Homo sapiens CFAP36, Cilia- and flagella-associated protein 36 [Q96G28]

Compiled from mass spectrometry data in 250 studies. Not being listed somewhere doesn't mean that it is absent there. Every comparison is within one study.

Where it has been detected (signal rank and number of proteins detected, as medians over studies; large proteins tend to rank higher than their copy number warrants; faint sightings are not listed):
• A431 cells [#1500 of 7900 (1 study)]
• NCI-H1975 cells [#1900 of 7900 (1 study)]
• OV81.2 cells [#1900 of 7200 (1 study)]
• LPS141 cells [#2100 of 8200 (1 study)]
• SK-MEL-2 cells [#2100 of 8000 (1 study)]
• HEK293T cells (Homo sapiens with Severe acute respiratory syndrome coronavirus 2) [#1800 of 5200 (1 study)]
• BLM cells [#2300 of 7700 (1 study)]
• RC-K8 cells [#2700 of 7800 (1 study)]
• GSC456 glioblastoma stem cells [#2600 of 7000 (1 study)]
• testis [#2400 of 5700 (1 study)]
• SK-MEL-147 cells [#2800 of 8000 (1 study)]
• COR-L24 cells [#3000 of 8500 (1 study)]
• choroid plexus organoids [#2700 of 6300 (1 study)]
• Ewing sarcoma cells [#3100 of 7300 (1 study)]
• Flp-In 293 cells [#3200 of 7700 (1 study)]
• urothelial cells [#3200 of 7500 (1 study)]
• prefrontal cortex [#3400 of 8500 (1 study)]
• urothelial cells (Homo sapiens with BK polyomavirus) [#3200 of 7500 (1 study)]
• MFM223 and MDA-MB-231 cells [#3000 of 6900 (1 study)]
• cerebral organoids [#3000 of 6800 (3 studies, 2500 to 4600)]
• iPSC-derived midbrain progenitor cells [#3000 of 6700 (1 study)]
• THP-1 macrophages [#3100 of 7100 (1 study)]
• ovarian clear cell carcinoma cells [#2900 of 6100 (1 study)]
• hESC-derived organoids [#3200 of 7200 (1 study)]
• renal proximal tubular epithelial cells [#3300 of 7500 (1 study)]
• telencephalic organoids [#2900 of 5900 (1 study)]
• sperm [#2800 of 5000 (3 studies, 2800 to 4000)]
• renal proximal tubular epithelial cells (Homo sapiens with BK polyomavirus) [#3400 of 7500 (1 study)]
• OPM-2 cells [#3600 of 8100 (1 study)]
• synovial fibroblasts [#2500 of 4100 (2 studies, 1300 to 3800)]
• THP-1 macrophages (Homo sapiens with Vaccinia virus) [#3400 of 7200 (1 study)]
• HEK293T cells [#3200 of 6300 (23 studies, middle half 2400 to 3700)]
• PANC-1 cells [#3700 of 8200 (2 studies, 3300 to 4100)]
• DAOY cells [#3200 of 5900 (2 studies, 1700 to 4600)]
• umbilical vein endothelial cells [#3300 of 6500 (1 study)]
• A549 cells (Homo sapiens with Simian adenovirus Y25 with Severe acute respiratory syndrome coronavirus 2) [#3300 of 6400 (1 study)]
• SW480 cells [#3700 of 7900 (3 studies, 2300 to 4300)]
• bone marrow mesenchymal stem cells [#3600 of 7100 (1 study)]
• retinal pigment epithelium [#3600 of 7100 (1 study)]
• HAP1 cells [#3700 of 7400 (4 studies, 3500 to 5000)]
• HMC3 cells [#3900 of 8200 (1 study)]
• OV231 cells [#3700 of 7200 (1 study)]
• stem cell-derived islets [#3000 of 4700 (1 study)]
• U-87 MG cells [#3900 of 7900 (2 studies, 3300 to 4500)]
• differentiated neural progenitor cells [#3400 of 5900 (1 study)]
• tumor pericytes [#3300 of 5600 (1 study)]
• 22Rv1 cells [#3400 of 6000 (3 studies, 2400 to 4100)]
• Jurkat cells [#3800 of 7500 (9 studies, middle half 3000 to 3900)]
• NCI-H2030 cells [#3500 of 6200 (1 study)]
• T47D cells [#3600 of 6900 (1 study)]
• cortical organoids [#3300 of 5400 (2 studies, 3000 to 3500)]
• MIA PaCa-2 cells [#3500 of 6500 (4 studies, 3200 to 4400)]
• RKO cells [#3600 of 6500 (4 studies, 910 to 4500)]
• hTERT RPE-1 cells [#3900 of 7800 (2 studies, 3500 to 4400)]
• GAMG cells [#3700 of 7000 (2 studies, 3300 to 4100)]
• A549-ACE2 cells (Homo sapiens with Severe acute respiratory syndrome coronavirus 2) [#3500 of 6000 (2 studies, 3000 to 3900)]
• iPSC-derived retinal pigment epithelium [#3900 of 7600 (1 study)]
• HEK293 Flp-In cells [#4200 of 8400 (1 study)]
• osteoblasts [#3800 of 7100 (1 study)]
• A549-ACE2 cells [#3500 of 6000 (2 studies, 3200 to 3900)]
• HEK293 cells [#3900 of 7100 (24 studies, middle half 3100 to 4500)]
• mammary xenograft tumor (Homo sapiens with Mus musculus) [#4100 of 8100 (1 study)]
• pericytes (Homo sapiens with Human immunodeficiency virus 1 with Severe acute respiratory syndrome coronavirus 2) [#3700 of 6500 (1 study)]
• HaCaT cells (Homo sapiens with Human alphaherpesvirus 1) [#3500 of 5800 (1 study)]
• osteosarcoma cells [#3900 of 7100 (1 study)]
• pericytes (Homo sapiens with Severe acute respiratory syndrome coronavirus 2) [#3800 of 6500 (1 study)]
• K562 cells [#3900 of 7000 (11 studies, middle half 3000 to 4300)]
• A375R cells [#3600 of 5600 (1 study)]
• glioblastoma cells [#4400 of 8700 (2 studies, 3800 to 5000)]
• A549 cells [#4100 of 7500 (12 studies, middle half 3200 to 5100)]
• lymphoma cell lines [#4500 of 9100 (1 study)]
• A-498 cells [#4100 of 7400 (1 study)]
• A375 cells [#3800 of 6400 (6 studies, 2600 to 5100)]
• SW620 cells [#4300 of 7900 (1 study)]
• embryoid bodies [#4100 of 7200 (1 study)]
• HUVEC-CS cells [#3700 of 5900 (1 study)]
• prostate cancer cells [#4700 of 9600 (1 study)]
• iPSC-derived midbrain dopaminergic neurons [#4000 of 6800 (2 studies, 3200 to 4800)]
• NCI-H660 cells [#4700 of 9500 (1 study)]
• A549-ACE2 cells (Homo sapiens with Severe acute respiratory syndrome-related coronavirus) [#3700 of 5700 (1 study)]
• MCF-7 cells [#4200 of 7200 (9 studies, middle half 3000 to 4500)]
• LP-1 cells [#4500 of 8100 (1 study)]
• foreskin fibroblasts [#4200 of 7200 (1 study)]
• mesenchymal stem cells [#4100 of 6900 (2 studies, 4100 to 4200)]
• germinal vesicle oocytes [#3900 of 6000 (1 study)]
• dermal microvascular endothelial cells [#4100 of 6700 (2 studies, 3700 to 4500)]
• bone marrow mesenchymal stromal cells [#3800 of 5800 (1 study)]
• 1BR3-hTERT cells [#4300 of 7400 (1 study)]
• kidney tubular epithelial cells [#4800 of 9200 (1 study)]
• neural progenitor cells [#3800 of 5700 (1 study)]
• iPSC-derived astrocytes (Homo sapiens with JC polyomavirus) [#4400 of 7600 (1 study)]
• MDA-MB-231 cells [#4300 of 7000 (7 studies, 1600 to 4600)]
• fibroblasts (Homo sapiens with Murine respirovirus) [#4400 of 7300 (1 study)]
• H1299 cells [#4400 of 7300 (3 studies, 2800 to 5000)]
• fibroblasts [#4400 of 7300 (1 study)]
• giant cell tumor of bone cells [#4300 of 7000 (1 study)]
• double-positive cells [#3900 of 5800 (1 study)]
• MelJuSo cells [#4200 of 6700 (1 study)]
• T-ALL cells [#4500 of 7500 (1 study)]
• PC-3 cells [#4500 of 7500 (5 studies, 3000 to 4900)]
• LNCaP cells [#5000 of 8800 (1 study)]
• MD55A3 cells [#4600 of 7700 (1 study)]
• HCT116 cells [#4700 of 7800 (9 studies, middle half 4500 to 5700)]
• SK-MEL-28 cells [#5500 of 11000 (1 study)]
• SKOV3-IP1 cells [#4200 of 6300 (1 study)]
• HFFF-TERT fibroblasts (Homo sapiens with Human betaherpesvirus 5) [#4700 of 7800 (1 study)]
• iPSC-derived neural cells [#4900 of 8300 (1 study)]
• U2OS cells [#4700 of 7800 (6 studies, 2400 to 6500)]
• SNU-C5 cells (Homo sapiens with Escherichia coli) [#5100 of 9100 (1 study)]
• SH-SY5Y cells [#5200 of 9400 (4 studies, 4400 to 6200)]
• MOLT-4 cells [#4200 of 6100 (1 study)]
• SNU-C5 cells [#4800 of 8000 (1 study)]
• ARPE-19 cells [#4900 of 8300 (1 study)]
• K029A cells [#4400 of 6600 (1 study)]
• articular chondrocytes [#4600 of 7200 (1 study)]
• MCF10A cells [#4700 of 7400 (3 studies, 4600 to 6400)]
• U937 cells [#4600 of 7300 (1 study)]
• embryonic stem cells [#5200 of 9200 (2 studies, 4800 to 5700)]
• T-REx-293 cells [#5200 of 8900 (1 study)]
• cultured breast cell line [#4600 of 6900 (1 study)]
• iPSC-derived neuronal cells [#4800 of 7600 (1 study)]
• QBI-293 cells [#4600 of 7000 (1 study)]
• pericytes [#4500 of 6500 (1 study)]
• HaCaT cells [#5100 of 8400 (3 studies, 3500 to 6400)]
• HMy2.C1R cells [#4900 of 7700 (1 study)]
• GP2d cells [#4600 of 6700 (1 study)]
• A549-hACE2 cells (Homo sapiens with Severe acute respiratory syndrome coronavirus 2) [#4600 of 6700 (1 study)]
• SUM159PT cells [#4700 of 7200 (1 study)]
• BT-549 cells [#4700 of 7200 (2 studies, 4500 to 5000)]
• induced pluripotent stem cells [#5000 of 7800 (5 studies, 4900 to 5400)]
• NALM-6 cells [#5100 of 8100 (1 study)]
• white matter [#4700 of 6900 (1 study)]
• cancer cell lines [#4600 of 6600 (1 study)]
• A549-hACE2 cells [#4600 of 6700 (1 study)]
• SK-N-BE(2) cells [#4900 of 7600 (1 study)]
• mobilized peripheral blood CD34+ cells [#5200 of 8300 (1 study)]
• Mast97 cells [#5400 of 8700 (1 study)]
• LM2 cells [#5000 of 7400 (1 study)]
• OVCAR-3 cells [#5400 of 8700 (2 studies, 5000 to 5900)]
• lentoid bodies [#5500 of 8700 (1 study)]
• DLD-1 cells [#5600 of 9300 (2 studies, 4700 to 6600)]
• HT-29 cells [#5500 of 8600 (2 studies, 4400 to 6700)]
• PSN1 cells [#5600 of 8900 (1 study)]
• BT-20 cells [#5400 of 8100 (1 study)]
• MV4-11 cells [#5100 of 7400 (1 study)]
• induced neurons [#5200 of 7600 (3 studies, 2600 to 6100)]
• MAST109 cells [#5600 of 8700 (1 study)]
• leukemic stem/progenitor cells [#5400 of 7800 (1 study)]
• KCNR cells [#5700 of 8700 (1 study)]
• LS180 cells [#6400 of 11000 (1 study)]
• ovarian tumor [#5800 of 8900 (1 study)]
• 1321N1 cells [#6500 of 11000 (1 study)]
• JJN-3 cells [#5900 of 8400 (1 study)]
• Huh7 cells [#6600 of 10000 (2 studies, 5900 to 7200)]
• MDA-MB-468 cells [#7000 of 11000 (1 study)]
• iPSC-derived cardiomyocytes [#7400 of 11000 (1 study)]
• Merkel cell carcinoma xenograft tumor (Homo sapiens with Mus musculus) [#7500 of 11000 (1 study)]

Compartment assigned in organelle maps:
• cytosol [NCI-H1975 cells, NCI-H2009 cells, HEK293 cells, A549 cells]

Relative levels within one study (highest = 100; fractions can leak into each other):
• MDA-MB-157 cells 100, HCC38 cells 62, CAL-51 cells 60, HCC1419 cells 60, down to HCC1143 cells 42
• COR-L24 cells 100, KYSE-270 cells 9, TT cells 3
• SNU-182 cells 100, HLE cells 79, HLF cells 60, PLC/PRF/5 cells 29, down to HuH-1 cells 3
• NCI-H2030 cells 100, A431 cells 79, K562 cells 65, Jurkat cells 59, down to SK-MEL-147 cells 27
• MIA PaCa-2 cells 100, PANC-1 cells 23, Panc 10.05 cells 10, SW1990 cells 10, down to HPAC cells 7
• K562 cells 100, U2OS cells 77, HEK293 cells 62, A549 cells 57, down to HepG2 cells 2
• SNU-182 cells 100, HLE cells 79, HLF cells 59, PLC/PRF/5 cells 29, down to HuH-1 cells 3

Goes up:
• human 22Rv1 prostate cancer cells | PeS-9 (4 µM, 48 h) vs DMSO vehicle | quantified only in PeS-9 48 h (n=3)
• human Calu-3 cells | SARS-CoV-2 infection (24 h) vs mock | 1.7x (n=3)
• 10-week cortical organoids differentiated from human induced pluripotent stem cells vs human induced pluripotent stem cells (UCLiOO017-A-1 line) | cortical organoids (IDMA medium) vs undifferentiated iPSCs | 2.6x (n=3)
• cultured human cells | FBL knockdown vs scrambled control, 96 h | 1.3x (n=3)
• embryoid bodies differentiated from human hi12 iPSCs vs human hi12 induced pluripotent stem cells | embryoid bodies vs iPSCs | 1.5x (n=3)
• embryoid bodies differentiated from human H9 embryonic stem cells vs human H9 embryonic stem cells | embryoid body differentiation vs undifferentiated stem cells | 1.5x (n=3)
• FACS-sorted erythroid cells from in vitro differentiation of human CD34+ hematopoietic stem and progenitor cells | polychromatophilic stage vs late basophilic stage | 2.1x (n=4)
• human hiPSC-derived Ngn2-induced neurons vs human hiPSCs | Ngn2-induced neurons (18 days) vs hiPSCs | 4.2x (n=2)
• H9 human embryonic stem cells differentiating into induced neurons by NGN2 induction | day 6 vs day 0 of neuronal differentiation | 1.3x (n=2)
• H9 human embryonic stem cells differentiating into induced neurons by NGN2 induction | day 8 vs day 0 of neuronal differentiation | 1.5x (n=2)
• H9 human embryonic stem cells differentiating into induced neurons by NGN2 induction | day 10 vs day 0 of neuronal differentiation | 1.3x (n=2)
• H9 human embryonic stem cells differentiating into induced neurons by NGN2 induction | day 12 vs day 0 of neuronal differentiation | 1.3x (n=2)
• human K029A melanoma cells | chronic BRAF-inhibitor resistant vs parental, both DMSO-treated | 1.5x (n=3)
• human MCF-7 breast cancer cells FACS-sorted from 3D spheroids | co-culture with neural progenitor cells vs spheroids alone | 1.5x (n=4)
• in vitro differentiated human SGBS adipocytes | 10 µM TBBPA vs DMSO (8 days) | 2.2x (n=4)
• in vitro differentiated human SGBS adipocytes | 10 µM TCBPA vs DMSO (8 days) | 1.6x (n=4)
• human SH-SY5Y neuroblastoma cells | differentiation for 10 days vs undifferentiated, wild type | 1.6x (n=3)
• human WERI-RB1 retinoblastoma cells | etoposide-resistant WERI-ETOR vs parental WERI-RB1 | 1.7x (n=5)

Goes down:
• human 1BR3-hTERT immortalized fibroblasts | 6 Gy irradiation (48 h) vs untreated, in PBRM1 knockout cells | 1.3x (n=2)
• human A375 melanoma cells | auranofin vs untreated control | 1.7x (n=3)
• human ASC/TERT1 adipose-derived mesenchymal stem cells carrying an empty vector | osteogenic induction for 14 days vs growth medium (day 0), mock control cells | 1.7x (n=3)
• human HEK293T cells | chronic heat stress 39 °C for 4 days vs 37 °C, wild type | 1.6x (n=3)
• human HMC3 microglial cells | Torin2 (24 h) vs DMSO | 2.1x (n=3)
• human induced pluripotent stem cells differentiated into keratinocytes in culture | day 17 of differentiation vs day 0 | 1.6x (n=5)
• human Ff-I01 iPSCs differentiated into hepatocyte-like cells in 2D culture | day 11 of differentiation vs day 0 iPSCs | 2.6x (n=3)
• human Ff-I01 iPSCs differentiated into hepatocyte-like cells in 2D culture | day 13 of differentiation vs day 0 iPSCs | 6.4x (n=3)
• human Ff-I01 iPSCs differentiated into hepatocyte-like cells in 2D culture | day 17 of differentiation vs day 0 iPSCs | 14x (n=2)
• human Ff-I01 iPSCs differentiated into hepatocyte-like cells in 2D culture | day 21 of differentiation vs day 0 iPSCs | 11x (n=3)
• immortalized human KM155C25 skeletal muscle satellite cells | differentiation day 1 (24 h) vs proliferating myoblasts (day -1) | 1.5x (n=3)
• immortalized human KM155C25 skeletal muscle satellite cells | differentiation day 3 (72 h) vs proliferating myoblasts (day -1) | 1.3x (n=3)
• immortalized human KM155C25 skeletal muscle satellite cells | differentiation day 4 (96 h) vs proliferating myoblasts (day -1) | 1.4x (n=3)
• human MCF7 breast cancer cells | long-term estrogen-deprived (LTED) cells in their own estrogen-free medium vs parental cells in normal medium | 1.6x (n=3)
• human MCF7 breast cancer cells | long-term estrogen deprivation vs parental regular medium | 1.8x (n=3)
• human MDA-MB-231 triple-negative breast cancer cells | cisplatin-resistant vs cisplatin-sensitive | 1.6x (n=3)
• human MM.1S multiple myeloma cells | E14 (1 µM, 18 h) vs DMSO | 2.3x (n=4)
• pancreatic cells differentiated in vitro from human embryonic stem cell line HUES8 | day 59 duct-like organoids vs day 13 pancreatic progenitors | 1.5x (n=3)
• human SW620 colorectal adenocarcinoma cells | Pladienolide B (1.5 nM, 48 h) vs untreated | 1.3x (n=3)
• human UM-Chor1 chordoma cells expressing Cas9 | TBXT-inhibiting DARPin D4 vs control DARPin E3_5, both with non-targeting sgRNA | 2x (n=3)
• tissue-engineered human veins | reconditioning with whole blood vs decellularized | 1.4x (n=15)

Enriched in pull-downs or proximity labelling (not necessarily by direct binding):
• PhastID proximity-labeling streptavidin pull-downs from human A549 cells | KRAS G12V PhastID pull-down vs no-bait control | 6.6x (n=3)
• streptavidin pull-downs of biotinylated proteins from human HEK293 DPP9 knockout Flp-In T-REx cells | HA-miniTurboID-DPP9 S730A pull-down vs cells without bait, both with thapsigargin | 7.3x (n=2)
• streptavidin pull-downs of biotinylated proteins from human HEK293T cells transiently expressing APEX2 fusion proteins | GPER1-APEX2 proximity labelling vs APEX2-NES control | 2.9x (n=3)
• streptavidin pull-downs of biotinylated proteins from human HEK293T cells transiently expressing APEX2 fusion proteins | GPER1-APEX2 with estradiol vs APEX2-NES control | 3.8x (n=3)
• streptavidin pull-downs of biotinylated proteins from human HEK-293T cells transduced with lentiviral constructs | TurboID::SQSTM1 pull-down vs TurboID alone | 10x (n=4)

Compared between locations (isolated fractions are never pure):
• Homo sapiens CD4+ T cells | nucleus vs cytosol, resting cells | 3.8x lower (n=3)
• Homo sapiens CD4+ T cells | membrane/organelle fraction vs cytosol, resting cells | 3.9x lower (n=3)
• laser-microdissected epithelial cells from human fallopian tube lesions and high-grade serous carcinoma | FOXJ1-positive vs FOXJ1-negative epithelium | 1.6x higher (n=25)
• Homo sapiens | HLE cells vs PH5CH hepatocytes | 2.8x higher (n=3)
• human neural stem cells | nucleus vs cytosol | 2.4x lower (n=4)

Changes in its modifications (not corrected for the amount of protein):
• K277 ubiquitination (GlyGly-Lys) (Q96G28): human A549-ACE2 cells | SARS-CoV-2 infection (24 h) vs mock | 1.9x lower (n=4)
• K293 ubiquitination (GlyGly-Lys) (Q96G28): human A549-ACE2 cells | SARS-CoV-2 infection (24 h) vs mock | 2.4x lower (n=4)
• S223 phosphorylation (Q96G28): human cardiac myocytes (HCM) in culture | 10% serum (10 min) vs untreated | 2x lower (n=4)
• S253 phosphorylation (Q96G28): human cardiac myocytes (HCM) in culture | 10% serum (10 min) vs untreated | 2.8x lower (n=4)
• S253 phosphorylation (Q96G28): human DLD-1 cells | 10% serum (10 min) vs untreated | 5.4x lower (n=4)
• S253 phosphorylation (Q96G28): human MIA PaCa-2 cells | 10% serum (10 min) vs untreated | 4.6x lower (n=4)
• S85 phosphorylation (Q96G28): human NCI-H358 lung cancer cells | MRTX1257 (24 h) vs DMSO | 1.5x lower (n=4)
• S85 phosphorylation (Q96G28): human MIA PaCa-2 pancreatic cancer cells | MRTX1257 (24 h) vs DMSO | 1.8x lower (n=4)
• S85 phosphorylation (Q96G28): human ML-1 cells | 10% serum (10 min) vs untreated | 7.2x lower (n=4)